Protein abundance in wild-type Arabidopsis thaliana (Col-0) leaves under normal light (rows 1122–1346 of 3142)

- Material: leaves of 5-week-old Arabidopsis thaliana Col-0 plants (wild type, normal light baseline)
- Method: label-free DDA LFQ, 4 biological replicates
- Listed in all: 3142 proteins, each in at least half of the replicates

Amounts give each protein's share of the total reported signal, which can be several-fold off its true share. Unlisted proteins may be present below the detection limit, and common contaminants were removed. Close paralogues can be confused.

rank	gene_name	description	share (ppm)
1122	ALDH12A1	Delta-1-pyrroline-5-carboxylate dehydrogenase 12A1, mitochondrial	64
1123	AMI1	Amidase 1	63
1124	IF3-2	Translation initiation factor IF3-2, chloroplastic	63
1125	PYRE-F	Uridine 5'-monophosphate synthase	63
1126	GLB1	Nitrogen regulatory protein P-II homolog	63
1127	PRS4	Ribose-phosphate pyrophosphokinase 4	63
1128	OEP24B	Outer envelope pore protein 24B, chloroplastic	63
1129	RPL28	Large ribosomal subunit protein bL28c	63
1130	ACX4	Acyl-coenzyme A oxidase 4, peroxisomal	63
1131	UGD2	UDP-glucose 6-dehydrogenase 2	63
1132	AT3G53990		62
1133	At5g13030	Selenoprotein O	62
1134	ASP3	Aspartate aminotransferase 3, chloroplastic	62
1135	SCPL8	Serine carboxypeptidase-like 8	62
1136	At5g08650	Translation factor GUF1 homolog, chloroplastic	62
1137	AARE	Acylamino-acid-releasing enzyme	62
1138	At2g20760	Clathrin light chain 1	62
1139	FAB2	Stearoyl-[acyl-carrier-protein] 9-desaturase 7, chloroplastic	62
1140	At5g59250	D-xylose-proton symporter-like 3, chloroplastic	62
1141	CGR2	Probable pectin methylesterase CGR2	62
1142	At2g40660	Nucleic acid-binding, OB-fold-like protein	62
1143	SAM1	S-adenosylmethionine synthase 1	62
1144	ACLA-1	ATP-citrate synthase alpha chain protein 1	62
1145	ADK2	Adenosine kinase 2	61
1146	ndhU	NAD(P)H-quinone oxidoreductase subunit U, chloroplastic	61
1147	STR1	Thiosulfate/3-mercaptopyruvate sulfurtransferase 1, mitochondrial	61
1148	IBI1	Aspartate--tRNA ligase 2, cytoplasmic	61
1149	G6PD1	Glucose-6-phosphate 1-dehydrogenase 1, chloroplastic	61
1150	SBE2.1	1,4-alpha-glucan-branching enzyme 2-1, chloroplastic/amyloplastic	61
1151	At5g42100	Glucan endo-1,3-beta-glucosidase 10	61
1152	At1g29470	Probable methyltransferase PMT24	61
1153	YCF54	Protein YCF54, chloroplastic	61
1154	MSI4	WD-40 repeat-containing protein MSI4	61
1155	At3g12050	Uncharacterized protein At3g12050	61
1156	At1g62640	Beta-ketoacyl-[acyl-carrier-protein] synthase III, chloroplastic	61
1157	BIG5	Brefeldin A-inhibited guanine nucleotide-exchange protein 5	61
1158	At5g01750	Protein LURP-one-related 15	61
1159	At5g25754	Eukaryotic translation initiation factor 3 subunit L	60
1160	CPN60A2	Chaperonin 60 subunit alpha 2, chloroplastic	60
1161	rps12-A	Small ribosomal subunit protein uS12cz/uS12cy	60
1162	At4g33500	Probable protein phosphatase 2C 62	60
1163	RPN2A	26S proteasome non-ATPase regulatory subunit 1 homolog A	60
1164	PETE	Plastocyanin minor isoform, chloroplastic	60
1165	At1g48610	Putative DNA-binding protein At1g48610	60
1166	EMB1027	Arginine--tRNA ligase, chloroplastic/mitochondrial	60
1167	PIP2-2	Aquaporin PIP2-2	60
1168	OEP37	Outer envelope pore protein 37, chloroplastic	60
1169	PLC2	Phosphoinositide phospholipase C 2	60
1170	SUFE1	SufE-like protein 1, chloroplastic/mitochondrial	60
1171	At1g75280	Isoflavone reductase homolog P3	60
1172	BAG7	BAG family molecular chaperone regulator 7	59
1173	RPL5B	Large ribosomal subunit protein uL18y	59
1174	RPS2B/RPS2A	Small ribosomal subunit protein uS5y/uS5u/uS5v	59
1175	PCS1	Glutathione gamma-glutamylcysteinyltransferase 1	59
1176	XYLA	Xylose isomerase	59
1177	GGPPS1	Heterodimeric geranylgeranyl pyrophosphate synthase large subunit 1, chloroplastic	59
1178	CCaP1	Cytosolic calcium-binding protein 1	59
1179	ATJ3	Chaperone protein dnaJ 3	59
1180	At2g21620	(thale cress) hypothetical protein	59
1181	AHASS1	Acetolactate synthase small subunit 1, chloroplastic	59
1182	ASE2	Amidophosphoribosyltransferase 2, chloroplastic	59
1183	FMT	Clustered mitochondria protein	58
1184	AT1G51805		58
1185	PIN1	Peptidyl-prolyl cis-trans isomerase Pin1	58
1186	PRXIIB	Peroxiredoxin-2B	58
1187	UP3	Stress-response A/B barrel domain-containing protein UP3	58
1188	PPD3	PsbP domain-containing protein 3, chloroplastic	58
1189	ATX1	Copper transport protein ATX1	58
1190	At5g16150	Plastidic glucose transporter 4	58
1191	ACS	Acetyl-coenzyme A synthetase, chloroplastic/glyoxysomal	58
1192	At2g30170	Probable protein phosphatase 2C 26	58
1193	At1g63660	GMP synthase [glutamine-hydrolyzing]	57
1194	HISN1A	ATP phosphoribosyltransferase 1, chloroplastic	57
1195	CYP19-3	Peptidyl-prolyl cis-trans isomerase CYP19-3	57
1196	AAE15	Long-chain-fatty-acid--[acyl-carrier-protein] ligase AEE15, chloroplastic	57
1197	CYP97C1	Carotene epsilon-monooxygenase, chloroplastic	57
1198	AT1G04530		57
1199	RPN7	26S proteasome non-ATPase regulatory subunit 6 homolog	57
1200	CUL4	Cullin-4	57
1201	rpl23-A	Large ribosomal subunit protein uL23cz/uL23cy	57
1202	RPS11C	Small ribosomal subunit protein uS17x	57
1203	CPN10	10 kDa chaperonin, mitochondrial	57
1204	ACLA-3	ATP-citrate synthase alpha chain protein 3	57
1205	NAGK	Acetylglutamate kinase, chloroplastic	57
1206	HEXO3	Beta-hexosaminidase 3	56
1207	At4g27700	Rhodanese-like domain-containing protein 14, chloroplastic	56
1208	SMT2	24-methylenesterol C-methyltransferase 2	56
1209	FKFBP	6-phosphofructo-2-kinase/fructose-2,6-bisphosphatase	56
1210	ndhO	NAD(P)H-quinone oxidoreductase subunit O, chloroplastic	56
1211	KAT5	3-ketoacyl-CoA thiolase 5, peroxisomal	56
1212	LTL1	GDSL esterase/lipase LTL1	56
1213	RPN8A/RPN8B	26S proteasome non-ATPase regulatory subunit 7 homolog A	56
1214	TRN1	Transportin-1	56
1215	At2g44050	6,7-dimethyl-8-ribityllumazine synthase, chloroplastic	56
1216	SBT1.8	Subtilisin-like protease SBT1.8	56
1217	AT1G70770		56
1218	GDPDL4	Glycerophosphodiester phosphodiesterase GDPDL4	55
1219	GRF3	14-3-3-like protein GF14 psi	55
1220	SPPA	Serine protease SPPA, chloroplastic	55
1221	At1g76810	Translation initiation factor IF-2 like protein	55
1222	ISPE	4-diphosphocytidyl-2-C-methyl-D-erythritol kinase, chloroplastic	55
1223	APP2	Aminopeptidase P2	55
1224	PMDH1	Malate dehydrogenase 1, peroxisomal	55
1225	TIC20-II	Protein TIC 20-II, chloroplastic	55
1226	NTF2B	Nuclear transport factor 2B	55
1227	AT5G13420		55
1228	XTH24	Xyloglucan endotransglucosylase/hydrolase protein 24	55
1229	OST1B	Dolichyl-diphosphooligosaccharide--protein glycosyltransferase subunit 1B	54
1230	MFP2	Peroxisomal fatty acid beta-oxidation multifunctional protein MFP2	54
1231	PAT	Bifunctional aspartate aminotransferase and glutamate/aspartate-prephenate aminotransferase	54
1232	At3g11400	Eukaryotic translation initiation factor 3 subunit like protein	54
1233	PPD4	PsbP domain-containing protein 4, chloroplastic	54
1234	CRK4/CRK23/CRK19/…	Cysteine-rich receptor-like protein kinase 4	54
1235	RAP	RAP domain-containing protein, chloroplastic	54
1236	HIR3	Hypersensitive-induced response protein 3	54
1237	AT4G16450		54
1238	HCF164	Thioredoxin-like protein HCF164, chloroplastic	54
1239	ALDH3F1	Aldehyde dehydrogenase family 3 member F1	54
1240	AT5G42070		54
1241	At1g14345	NAD(P)-linked oxidoreductase superfamily protein	54
1242	At4g21580	Enoyl reductase (ER) domain-containing protein	54
1243	At1g80480	CobW C-terminal domain-containing protein	53
1244	At2g45180	At2g45180	53
1245	APT3	Adenine phosphoribosyltransferase 3	53
1246	SSL4	Protein STRICTOSIDINE SYNTHASE-LIKE 4	53
1247	GDH1	Glutamate dehydrogenase 1	53
1248	NSF	Vesicle-fusing ATPase	53
1249	At1g57770	FAD/NAD(P)-binding oxidoreductase family protein	53
1250	At2g40290	Eukaryotic translation initiation factor 2 subunit alpha homolog	52
1251	GDI1	Guanosine nucleotide diphosphate dissociation inhibitor 1	52
1252	GET3B	ATPase GET3B	52
1253	At1g02150	Pentatricopeptide repeat-containing protein At1g02150	52
1254	At4g37300	(thale cress) hypothetical protein	52
1255	At5g02740	Uncharacterized protein At5g02740	52
1256	At1g68590	Small ribosomal subunit protein cS23z	52
1257	TIP2-2/TIP2-3	Probable aquaporin TIP2-2	52
1258	XK2	Xylulose kinase 2	52
1259	FDH	3-ketoacyl-CoA synthase 10	52
1260	At3g13860	Chaperonin CPN60-like 2, mitochondrial	52
1261	SPP2	Probable sucrose-phosphatase 2	52
1262	SYNO	Asparagine--tRNA ligase, chloroplastic/mitochondrial	52
1263	GPX2	Probable glutathione peroxidase 2	52
1264	CHC2	Clathrin heavy chain 2	51
1265	ABCB28	ABC transporter B family member 28	51
1266	HPCA1	Leucine-rich repeat receptor protein kinase HPCA1	51
1267	At3g02760	Histidine--tRNA ligase, cytoplasmic	51
1268	RGP2	UDP-arabinopyranose mutase 2	51
1269	NQR	NADPH:quinone oxidoreductase	51
1270	VHA-H	V-type proton ATPase subunit H	51
1271	ANN4	Annexin D4	51
1272	FAX3	Protein FATTY ACID EXPORT 3, chloroplastic	51
1273	ERD7	Protein EARLY-RESPONSIVE TO DEHYDRATION 7, chloroplastic	51
1274	ALS	Acetolactate synthase, chloroplastic	51
1275	CLPR2	ATP-dependent Clp protease proteolytic subunit-related protein 2, chloroplastic	51
1276	RPL27B	Large ribosomal subunit protein eL27y	51
1277	IDH5	Isocitrate dehydrogenase [NAD] catalytic subunit 5, mitochondrial	51
1278	NMT1	Glycylpeptide N-tetradecanoyltransferase 1	51
1279	FAP1	Fatty-acid-binding protein 1	50
1280	DCD	Bifunctional D-cysteine desulfhydrase/1-aminocyclopropane-1-carboxylate deaminase, mitochondrial	50
1281	VHA-B2	V-type proton ATPase subunit B2	50
1282	FKBP17-2	Peptidyl-prolyl cis-trans isomerase FKBP17-2, chloroplastic	50
1283	rps18	Small ribosomal subunit protein bS18c	50
1284	JAL34	Jacalin-related lectin 34	50
1285	CCD4	Probable carotenoid cleavage dioxygenase 4, chloroplastic	50
1286	PP2AA1	Serine/threonine-protein phosphatase 2A 65 kDa regulatory subunit A alpha isoform	50
1287	AT4G10060		50
1288	ACA4	Calcium-transporting ATPase 4, plasma membrane-type	50
1289	CYP73A5	Trans-cinnamate 4-monooxygenase	50
1290	NAP1;1	Nucleosome assembly protein 1;1	50
1291	RPL35A	Large ribosomal subunit protein uL29z	50
1292	LHCB4.3	Chlorophyll a-b binding protein CP29.3, chloroplastic	50
1293	NLP3	Omega-amidase, chloroplastic	50
1294	ISPF	2-C-methyl-D-erythritol 2,4-cyclodiphosphate synthase, chloroplastic	50
1295	RTNLB1	Reticulon-like protein B1	50
1296	IDH1	Isocitrate dehydrogenase [NAD] regulatory subunit 1, mitochondrial	50
1297	RPS31	Small ribosomal subunit protein bTHXc	50
1298	At1g22280	Probable protein phosphatase 2C 9	50
1299	AOC4	Allene oxide cyclase 4, chloroplastic	50
1300	At4g29120	Probable 3-hydroxyisobutyrate dehydrogenase-like 1, mitochondrial	49
1301	At1g10510	Emb2004	49
1302	BAM2	Beta-amylase 2, chloroplastic	49
1303	At2g21870	Probable ATP synthase 24 kDa subunit, mitochondrial	49
1304	APG3	Peptide chain release factor APG3, chloroplastic	49
1305	SUR1	S-alkyl-thiohydroximate lyase SUR1	49
1306	At3g29185	Uncharacterized protein At3g29185	49
1307	RPL18B	Large ribosomal subunit protein eL18y	49
1308	At1g21440	At1g21440	49
1309	PRFB1	Peptide chain release factor PrfB1, chloroplastic	49
1310	At5g27390	PsbP C-terminal domain-containing protein	49
1311	At4g15545	Uncharacterized protein At4g15545	48
1312	At5g10920	Argininosuccinate lyase, chloroplastic	48
1313	At5g01650	Tautomerase/MIF superfamily protein	48
1314	SQD2	Sulfoquinovosyl transferase SQD2	48
1315	APF2	Aspartyl protease family protein 2	48
1316	At5g12950	Proline-tRNA ligase (DUF1680)	48
1317	ALDH3I1	Aldehyde dehydrogenase family 3 member I1, chloroplastic	48
1318	RPS3A	Small ribosomal subunit protein uS3z	48
1319	At4g28706	PfkB-like carbohydrate kinase family protein	48
1320	AKHSDH2	Bifunctional aspartokinase/homoserine dehydrogenase 2, chloroplastic	48
1321	At3g02200	Eukaryotic translation initiation factor 3 subunit M	48
1322	ISPD	2-C-methyl-D-erythritol 4-phosphate cytidylyltransferase, chloroplastic	48
1323	TMN12	Transmembrane 9 superfamily member 12	47
1324	At1g73230	Nascent polypeptide-associated complex subunit beta	47
1325	CYT1	Mannose-1-phosphate guanylyltransferase 1	47
1326	CLMP1	Protein CLMP1	47
1327	RPL12B	Large ribosomal subunit protein uL11y	47
1328	DJ1F	DJ-1 protein homolog F	47
1329	At3g57050	Cystathionine beta-lyase, chloroplastic	47
1330	HINT1	Adenylylsulfatase HINT1	47
1331	AT5G37780		47
1332	ENODL14	Early nodulin-like protein 14	47
1333	AT3G53750		46
1334	TIC21	Protein TIC 21, chloroplastic	46
1335	RPL36C	Large ribosomal subunit protein eL36x	46
1336	HS1	Stress-response A/B barrel domain-containing protein HS1	46
1337	RPS12C	Small ribosomal subunit protein eS12y	46
1338	At1g10590	At1g10590/F20B24_1	46
1339	At3g53180	Nodulin / glutamate-ammonia ligase-like protein	46
1340	CYN	Cyanate hydratase	46
1341	EXPA1	Expansin-A1	46
1342	PAB	Protein IN CHLOROPLAST ATPASE BIOGENESIS, chloroplastic	46
1343	FAD6	Omega-6 fatty acid desaturase, chloroplastic	46
1344	CXE12	Probable carboxylesterase 12	46
1345	TIC56	Protein TIC 56, chloroplastic	46
1346	PNSL3	Photosynthetic NDH subunit of lumenal location 3, chloroplastic	46